**Host proteins in stool of mice during antibiotic treatment [1-188 of 752]**

Stool was collected from mice on days 3 and 5 of a treatment labelled AMP, part of a study of host–microbiome–diet interactions that included antibiotic perturbation of the gut microbiome, and analysed by metagenome-informed metaproteomics. The search identified host, bacterial and dietary proteins together. This page covers the mouse proteins, which come from secretions and shed cells along the gut and from material that leaks into the lumen.

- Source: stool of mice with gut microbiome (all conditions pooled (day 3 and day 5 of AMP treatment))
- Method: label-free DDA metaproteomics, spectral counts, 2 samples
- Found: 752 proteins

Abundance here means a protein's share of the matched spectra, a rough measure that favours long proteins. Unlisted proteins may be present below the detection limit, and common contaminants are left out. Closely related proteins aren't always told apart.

| gene name | protein | matched species | abundance (%) | seen in |
| --- | --- | --- | --- | --- |
| Alb | Albumin | Mus musculus | 9.4 | 2/2 |
| Hbb-bs | Beta-globin | Mus musculus | 5.8 | 2/2 |
| Fcgbp | Mucin-2 | Mus musculus | 3.5 | 2/2 |
| Tf | Serotransferrin | Mus musculus | 3.1 | 2/2 |
| Serpina3k | Serine protease inhibitor A3K | Mus musculus | 2.7 | 2/2 |
| Pnlip | Pancreatic triacylglycerol lipase | Mus musculus | 2.6 | 2/2 |
| Hba-a1 | Alpha globin 1 | Mus musculus | 2.1 | 2/2 |
| Zg16 | Zymogen granule membrane protein 16 | Mus musculus | 2.1 | 2/2 |
| Dmbt1 | Scavenger receptor cysteine-rich domain-containing protein DMBT1 | Mus musculus | 1.6 | 2/2 |
| Pzp | Pregnancy zone protein | Mus musculus | 1.5 | 2/2 |
| Cela3b | Chymotrypsin-like elastase family member 3B | Mus musculus | 1.4 | 2/2 |
| Hpx | Hemopexin | Mus musculus | 1.3 | 2/2 |
| Muc2 | Mucin-2 | Mus musculus | 1.2 | 2/2 |
| C3 | Complement C3 | Mus musculus | 1.1 | 2/2 |
| Serpina1d | Alpha-1-antitrypsin 1-4 | Mus musculus | 0.89 | 2/2 |
| Mug1 | Murinoglobulin-1 | Mus musculus | 0.78 | 2/2 |
| Anxa4 | Annexin A4 | Mus musculus | 0.78 | 2/2 |
| Igha | Immunoglobulin heavy constant alpha | Mus musculus | 0.78 | 2/2 |
| Hp | Haptoglobin | Mus musculus | 0.76 | 2/2 |
| Serpina1e | Alpha-1-antitrypsin 1-5 | Mus musculus | 0.74 | 2/2 |
| Cpb1 | Carboxypeptidase B | Mus musculus | 0.72 | 2/2 |
| Leg1 | Protein LEG1 homolog | Mus musculus | 0.7 | 2/2 |
| Clps | Colipase | Mus musculus | 0.69 | 2/2 |
| Fgb | Fibrinogen beta chain | Mus musculus | 0.59 | 2/2 |
| Cdh17 | Cadherin-17 | Mus musculus | 0.57 | 2/2 |
| Itln1 | Intelectin-1a | Mus musculus | 0.55 | 2/2 |
| Anpep | Aminopeptidase N | Mus musculus | 0.55 | 2/2 |
| Serpina1a | Alpha-1-antitrypsin 1-1 | Mus musculus | 0.54 | 2/2 |
| Enpep | Glutamyl aminopeptidase | Mus musculus | 0.54 | 2/2 |
| Clca1 | Calcium-activated chloride channel regulator 1 | Mus musculus | 0.51 | 2/2 |
| Ca6 | Carbonic anhydrase 6 | Mus musculus | 0.47 | 2/2 |
| Reg3b | Regenerating islet-derived protein 3-beta | Mus musculus | 0.47 | 2/2 |
| Fgg | Fibrinogen gamma chain | Mus musculus | 0.47 | 2/2 |
| Mgam | Sucrase-isomaltase, intestinal | Mus musculus | 0.46 | 2/2 |
| Sis | Sucrase-isomaltase, intestinal | Mus musculus | 0.46 | 2/2 |
| Cdhr2 | Cadherin-related family member 2 | Mus musculus | 0.43 | 2/2 |
| Serpinb6 | Serpin B6 | Mus musculus | 0.42 | 2/2 |
| Apoa1 | Apolipoprotein A-I | Mus musculus | 0.41 | 2/2 |
| Clca4b | Chloride channel accessory 4B | Mus musculus | 0.41 | 2/2 |
| Mptx2 | Pentraxin family member | Mus musculus | 0.4 | 2/2 |
| Cp | Ceruloplasmin | Mus musculus | 0.39 | 2/2 |
| Fn1 | Fibronectin | Mus musculus | 0.39 | 2/2 |
| Krt8 | Keratin, type II cytoskeletal 8 | Mus musculus | 0.37 | 2/2 |
| Apob | Apolipoprotein B-100 | Mus musculus | 0.35 | 1/2 |
| Gc | Vitamin D-binding protein | Mus musculus | 0.35 | 2/2 |
| Serpinc1 | Antithrombin-III | Mus musculus | 0.34 | 2/2 |
| Ces1c | Carboxylesterase 1C | Mus musculus | 0.33 | 2/2 |
| Slc3a1 | Amino acid transporter heavy chain SLC3A1 | Mus musculus | 0.3 | 2/2 |
| S100a9 | Protein S100-A9 | Mus musculus | 0.29 | 2/2 |
| Mme | Neprilysin | Mus musculus | 0.29 | 2/2 |
| Reg3g | Regenerating islet-derived protein 3-gamma | Mus musculus | 0.29 | 2/2 |
| S100a8 | Protein S100-A8 | Mus musculus | 0.29 | 2/2 |
| Vil1 | Villin-1 | Mus musculus | 0.28 | 2/2 |
| Enpp3 | Ectonucleotide pyrophosphatase/phosphodiesterase family member 3 | Mus musculus | 0.28 | 2/2 |
| Pnliprp2 | Pancreatic lipase-related protein 2 | Mus musculus | 0.28 | 2/2 |
| Krt19 | Keratin, type I cytoskeletal 19 | Mus musculus | 0.28 | 2/2 |
| Fga | Fibrinogen alpha chain | Mus musculus | 0.28 | 2/2 |
| Cuzd1 | CUB and zona pellucida-like domain-containing protein 1 | Mus musculus | 0.28 | 2/2 |
| Anxa13 | Annexin A13 | Mus musculus | 0.27 | 2/2 |
| Muc13 | Mucin-13 | Mus musculus | 0.27 | 2/2 |
| Dpp4 | Dipeptidyl peptidase 4 | Mus musculus | 0.26 | 2/2 |
| Anxa2 | Annexin A2 | Mus musculus | 0.25 | 2/2 |
| Serpinb1a | Leukocyte elastase inhibitor A | Mus musculus | 0.24 | 2/2 |
| Cfh | Complement factor H | Mus musculus | 0.24 | 2/2 |
| Ace | Angiotensin-converting enzyme | Mus musculus | 0.24 | 2/2 |
| Vdac1 | Non-selective voltage-gated ion channel VDAC1 | Mus musculus | 0.23 | 2/2 |
| Gp2 | Pancreatic secretory granule membrane major glycoprotein GP2 | Mus musculus | 0.23 | 2/2 |
| Ltf | Lactotransferrin | Mus musculus | 0.23 | 2/2 |
| C4b | Complement C4-B | Mus musculus | 0.22 | 2/2 |
| Lct | Lactase/phlorizin hydrolase | Mus musculus | 0.22 | 2/2 |
| Atp5f1b | ATP synthase F(1) complex catalytic subunit beta, mitochondrial | Mus musculus | 0.22 | 2/2 |
| Itih4 | Inter alpha-trypsin inhibitor, heavy chain 4 | Mus musculus | 0.22 | 2/2 |
| Cdh1 | Cadherin-1 | Mus musculus | 0.21 | 2/2 |
| Adh6a | Alcohol dehydrogenase 6A (class V) | Mus musculus | 0.21 | 2/2 |
| Myh9 | Myosin-9 | Mus musculus | 0.21 | 2/2 |
| Plg | Plasminogen | Mus musculus | 0.21 | 2/2 |
| Ctrb1 | Chymotrypsinogen B | Mus musculus | 0.21 | 2/2 |
| Dnpep | Aspartyl aminopeptidase | Mus musculus | 0.21 | 2/2 |
| Pdia3 | Protein disulfide-isomerase A3 | Mus musculus | 0.21 | 2/2 |
| Ceacam1 | Cell adhesion molecule CEACAM1 | Mus musculus | 0.21 | 2/2 |
| Flnb | Filamin-B | Mus musculus | 0.2 | 2/2 |
| Actn4 | Alpha-actinin-4 | Mus musculus | 0.2 | 2/2 |
| Alpi | Alkaline phosphatase | Mus musculus | 0.19 | 2/2 |
| Plb1 | Phospholipase B1, membrane-associated | Mus musculus | 0.19 | 2/2 |
| Cela1 | Chymotrypsin-like elastase family member 1 | Mus musculus | 0.19 | 2/2 |
| Pigr | Polymeric immunoglobulin receptor | Mus musculus | 0.19 | 2/2 |
| Prss2 | Anionic trypsin-2 | Mus musculus | 0.18 | 2/2 |
| Abcb1a | ATP-dependent translocase ABCB1 | Mus musculus | 0.18 | 2/2 |
| Myo1a | Unconventional myosin-Ia | Mus musculus | 0.18 | 2/2 |
| Naaladl1 | Aminopeptidase NAALADL1 | Mus musculus | 0.18 | 2/2 |
| Clca4a | Calcium-activated chloride channel regulator 4A | Mus musculus | 0.18 | 2/2 |
| Amy2a5 | Pancreatic alpha-amylase 2a5 | Mus musculus | 0.17 | 2/2 |
| Cubn | Cubilin | Mus musculus | 0.17 | 2/2 |
| LC | MAb 110 light chain | Mus musculus | 0.17 | 2/2 |
| Mep1b | Meprin A subunit beta | Mus musculus | 0.17 | 2/2 |
| Anxa7 | Annexin A7 | Mus musculus | 0.17 | 2/2 |
| C5 | Complement C5 | Mus musculus | 0.16 | 1/2 |
| Dpep1 | Dipeptidase 1 | Mus musculus | 0.16 | 2/2 |
| Asah2 | Neutral ceramidase | Mus musculus | 0.16 | 2/2 |
| HSPA5 | Endoplasmic reticulum chaperone BiP | Homo sapiens | 0.16 | 2/2 |
| SLC25A5 | ADP/ATP translocase 2 | Homo sapiens | 0.16 | 2/2 |
| Anxa11 | Annexin A11 | Mus musculus | 0.16 | 2/2 |
| Eef2 | Elongation factor 2 | Mus musculus | 0.15 | 2/2 |
| Selenbp1 | Methanethiol oxidase | Mus musculus | 0.15 | 2/2 |
| Ggh | Gamma-glutamyl hydrolase | Mus musculus | 0.15 | 2/2 |
| Lgals4 | Galectin-4 | Mus musculus | 0.14 | 2/2 |
| Aldh2 | Aldehyde dehydrogenase, mitochondrial | Mus musculus | 0.14 | 2/2 |
| Ighm | Immunoglobulin heavy constant mu | Mus musculus | 0.14 | 2/2 |
| Cdhr5 | Cadherin-related family member 5 | Mus musculus | 0.14 | 2/2 |
| Ezr | Ezrin | Mus musculus | 0.14 | 2/2 |
| Atp1a1 | Sodium/potassium-transporting ATPase subunit alpha-1 | Mus musculus | 0.14 | 2/2 |
| Vdac2 | Non-selective voltage-gated ion channel VDAC2 | Mus musculus | 0.14 | 2/2 |
| Serpina3n | Serine protease inhibitor A3N | Mus musculus | 0.14 | 2/2 |
| Prdx6 | Peroxiredoxin-6 | Mus musculus | 0.14 | 2/2 |
| Lgals3bp | Galectin-3-binding protein | Mus musculus | 0.14 | 2/2 |
| Tkt | Transketolase | Mus musculus | 0.14 | 2/2 |
| Serpina1b | Alpha-1-antitrypsin 1-2 | Mus musculus | 0.14 | 2/2 |
| Eps8l3 | Epidermal growth factor receptor kinase substrate 8-like protein 3 | Mus musculus | 0.14 | 2/2 |
| Xpnpep2 | Xaa-Pro aminopeptidase 2 | Mus musculus | 0.13 | 2/2 |
| H4C1 | Histone H4 | Homo sapiens | 0.13 | 2/2 |
| Duox2 | NAD(P)H oxidase (H2O2-forming) | Mus musculus | 0.13 | 2/2 |
| H2BC5 | Histone H2B type 1-D | Homo sapiens | 0.13 | 2/2 |
| Cyp2c55 | Cytochrome P450 2C55 | Mus musculus | 0.13 | 2/2 |
| Atp5f1a | ATP synthase F(1) complex subunit alpha, mitochondrial | Mus musculus | 0.13 | 2/2 |
| Anxa1 | Annexin A1 | Mus musculus | 0.13 | 2/2 |
| Ckmt1 | Creatine kinase U-type, mitochondrial | Mus musculus | 0.13 | 2/2 |
| Ada | Adenosine deaminase | Mus musculus | 0.13 | 2/2 |
| Cela2a | Chymotrypsin-like elastase family member 2A | Mus musculus | 0.13 | 2/2 |
| Gpd2 | Glycerol-3-phosphate dehydrogenase, mitochondrial | Mus musculus | 0.13 | 2/2 |
| Uqcrc2 | Cytochrome b-c1 complex subunit 2, mitochondrial | Mus musculus | 0.12 | 2/2 |
| Serping1 | Plasma protease C1 inhibitor | Mus musculus | 0.12 | 2/2 |
| P4hb | Protein disulfide-isomerase | Mus musculus | 0.12 | 2/2 |
| Atp1b1 | Sodium/potassium-transporting ATPase subunit beta-1 | Mus musculus | 0.12 | 2/2 |
| Serpinb3a | Serine (Or cysteine) peptidase inhibitor, clade B (Ovalbumin), member 3A | Mus musculus | 0.12 | 2/2 |
| Chil3 | Chitinase-like protein 3 | Mus musculus | 0.12 | 2/2 |
| Prss3b | trypsin | Mus musculus | 0.12 | 2/2 |
| HSP90B1 | Endoplasmin | Homo sapiens | 0.12 | 2/2 |
| Uqcrc1 | Cytochrome b-c1 complex subunit 1, mitochondrial | Mus musculus | 0.12 | 2/2 |
| HSPA8 | Heat shock cognate 71 kDa protein | Homo sapiens | 0.12 | 2/2 |
| TUFM | Elongation factor Tu, mitochondrial | Homo sapiens | 0.11 | 2/2 |
| Sqor | Sulfide:quinone oxidoreductase, mitochondrial | Mus musculus | 0.11 | 2/2 |
| Lap3 | Cytosol aminopeptidase | Mus musculus | 0.11 | 2/2 |
| Maoa | Amine oxidase [flavin-containing] A | Mus musculus | 0.11 | 2/2 |
| HC | MAb 110 heavy chain | Mus musculus | 0.11 | 2/2 |
| Ngp | Neutrophilic granule protein | Mus musculus | 0.11 | 2/2 |
| Ywhaz | 14-3-3 protein zeta/delta | Mus musculus | 0.11 | 2/2 |
| Slc5a1 | Sodium/glucose cotransporter 1 | Mus musculus | 0.11 | 2/2 |
| Ces2c | Acylcarnitine hydrolase | Mus musculus | 0.11 | 2/2 |
| Defa20 | Alpha-defensin 20 | Mus musculus | 0.11 | 2/2 |
| UBA52 | Ubiquitin-ribosomal protein eL40 fusion protein | Homo sapiens | 0.11 | 2/2 |
| Smpdl3b | Acid sphingomyelinase-like phosphodiesterase 3b | Mus musculus | 0.11 | 2/2 |
| Mdh2 | Malate dehydrogenase, mitochondrial | Mus musculus | 0.11 | 2/2 |
| Apoh | Beta-2-glycoprotein 1 | Mus musculus | 0.11 | 2/2 |
| Ahsg | Alpha-2-HS-glycoprotein | Mus musculus | 0.1 | 2/2 |
| Gapdh | Glyceraldehyde-3-phosphate dehydrogenase | Mus musculus | 0.1 | 2/2 |
| Mtco2 | Cytochrome c oxidase subunit 2 | Mus musculus | 0.1 | 2/2 |
| Klk1 | Kallikrein-1 | Mus musculus | 0.1 | 2/2 |
| Gsn | Gelsolin | Mus musculus | 0.1 | 2/2 |
| Lcp1 | Plastin-2 | Mus musculus | 0.1 | 2/2 |
| Lypd8l | Uncharacterized protein | Mus musculus | 0.1 | 2/2 |
| Aco2 | Aconitate hydratase, mitochondrial | Mus musculus | 0.1 | 2/2 |
| Pepd | Xaa-Pro dipeptidase | Mus musculus | 0.1 | 2/2 |
| Apoa4 | Apolipoprotein A-IV | Mus musculus | 0.1 | 2/2 |
| Ldha | L-lactate dehydrogenase A chain | Mus musculus | 0.099 | 2/2 |
| Mpo | Myeloperoxidase | Mus musculus | 0.099 | 2/2 |
| Mep1a | Meprin A subunit alpha | Mus musculus | 0.097 | 2/2 |
| Gmds | GDP-mannose 4,6 dehydratase | Mus musculus | 0.097 | 2/2 |
| Mvp | Major vault protein | Mus musculus | 0.096 | 2/2 |
| Tspan8 | Tetraspanin-8 | Mus musculus | 0.096 | 2/2 |
| HSP90AB1 | Heat shock protein HSP 90-beta | Homo sapiens | 0.095 | 2/2 |
| Pkm | Pyruvate kinase PKM | Mus musculus | 0.095 | 2/2 |
| Ace2 | Angiotensin-converting enzyme 2 | Mus musculus | 0.094 | 2/2 |
| Qsox1 | Sulfhydryl oxidase 1 | Mus musculus | 0.094 | 2/2 |
| Ca2 | Carbonic anhydrase 2 | Mus musculus | 0.093 | 2/2 |
| Ftl1 | Ferritin light chain 1 | Mus musculus | 0.093 | 2/2 |
| Acox1 | Peroxisomal acyl-coenzyme A oxidase 1 | Mus musculus | 0.093 | 2/2 |
| Slc44a4 | Choline transporter-like protein 4 | Mus musculus | 0.092 | 2/2 |
| Apeh | Acylamino-acid-releasing enzyme | Mus musculus | 0.092 | 2/2 |
| Ttr | Transthyretin | Mus musculus | 0.092 | 2/2 |
| Cfb | Complement factor B | Mus musculus | 0.092 | 1/2 |
| Inhca | Inhibitor of carbonic anhydrase | Mus musculus | 0.091 | 2/2 |
| Cldn7 | Claudin-7 | Mus musculus | 0.09 | 2/2 |
| Mgam2-ps | Sucrase-isomaltase, intestinal | Mus musculus | 0.09 | 2/2 |
| Serpina3m | Serine protease inhibitor A3M | Mus musculus | 0.09 | 2/2 |
| Prdx2 | Peroxiredoxin-2 | Mus musculus | 0.09 | 2/2 |
| Anxa5 | Annexin A5 | Mus musculus | 0.09 | 2/2 |
| 1810065E05Rik | UPAR/Ly6 domain-containing protein | Mus musculus | 0.09 | 2/2 |
| Anxa3 | Annexin A3 | Mus musculus | 0.088 | 2/2 |

Values are each protein's share of the spectra in the sample, not absolute amounts. Serum proteins such as albumin, haemoglobin chains, transferrin, hemopexin, complement C3 and fibrinogens sit near the top. This suggests leakage of plasma or blood into the gut lumen, which may be increased by antibiotic-induced changes. Pancreatic digestive enzymes (lipase, colipase, elastase, carboxypeptidase B), goblet-cell products (Muc2, Zg16, Clca1, intelectin) and brush-border hydrolases such as aminopeptidase N and sucrase-isomaltase are also prominent, as expected for host proteins in faeces.